## Chlamydomonas reinhardtii CHLRE_12g552200v5, Alpha-1,4 glucan phosphorylase

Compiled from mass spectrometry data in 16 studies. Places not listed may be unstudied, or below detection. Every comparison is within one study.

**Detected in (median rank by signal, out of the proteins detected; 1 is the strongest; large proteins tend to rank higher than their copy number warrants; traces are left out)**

- cultured cells | rank 200 of 2600 (12 studies, middle half 160 to 320)

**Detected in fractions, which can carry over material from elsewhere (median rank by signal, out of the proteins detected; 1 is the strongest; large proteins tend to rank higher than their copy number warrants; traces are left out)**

- cultured cells, thylakoids | rank 400 of 2200 (1 study)
- cultured cells, membranes | rank 500 of 1800 (1 study)

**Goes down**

- Chlamydomonas reinhardtii CC-4349 cells grown photoautotrophically | very low CO2 (24 h) vs high CO2, in wild type | 2.1× (n=6)

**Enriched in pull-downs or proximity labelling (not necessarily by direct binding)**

- anti-HA pull-downs from Chlamydomonas reinhardtii cells | HA-tagged uS3 pull-down (chloramphenicol) vs wild-type untagged control pull-down | 8.9× (n=3)
- anti-HA pull-downs of plastid ribosomes (uL5c-HA) from Chlamydomonas reinhardtii CC-1690 cells vs anti-HA pull-downs from Chlamydomonas reinhardtii CC-1690 cells without HA-tagged protein | uL5c-HA pull-down vs untagged control, both at 25 °C | 19× (n=3)
- anti-HA pull-downs of plastid ribosomes (uL5c-HA) from Chlamydomonas reinhardtii CC-1690 cells vs anti-HA pull-downs from Chlamydomonas reinhardtii CC-1690 cells without HA-tagged protein | uL5c-HA pull-down vs untagged control, both after 15 min at 40 °C | 11× (n=3)
- anti-HA pull-downs of plastid ribosomes (uL5c-HA) from Chlamydomonas reinhardtii CC-1690 cells vs anti-HA pull-downs from Chlamydomonas reinhardtii CC-1690 cells without HA-tagged protein | uL5c-HA pull-down vs untagged control, both after 180 min at 40 °C | 31× (n=3)